# Pseudomonas putida atpF, ATP synthase subunit b

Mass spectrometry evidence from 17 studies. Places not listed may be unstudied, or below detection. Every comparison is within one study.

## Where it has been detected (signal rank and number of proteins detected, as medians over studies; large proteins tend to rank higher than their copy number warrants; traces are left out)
- cultured cells	no. 120 of 2000 (16 studies, middle half 100 to 160)

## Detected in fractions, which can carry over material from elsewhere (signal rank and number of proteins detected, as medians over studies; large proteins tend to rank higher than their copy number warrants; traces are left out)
- cultured cells, membranes	no. 42 of 2400 (1 study)

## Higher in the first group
- CRISPRi PP_0368+PP_0528+PP_0812 vs control strain — Pseudomonas putida KT2440 CRISPRi strains engineered for isoprenol production — 1.7× (n=3)
- CRISPRi PP_0812+PP_0813 vs control strain — Pseudomonas putida KT2440 CRISPRi strains engineered for isoprenol production — 1.6× (n=3)
- 50 uM PQQ vs DMSO, start-phase culture — Pseudomonas putida KT2440 cells — 1.9× (n=4)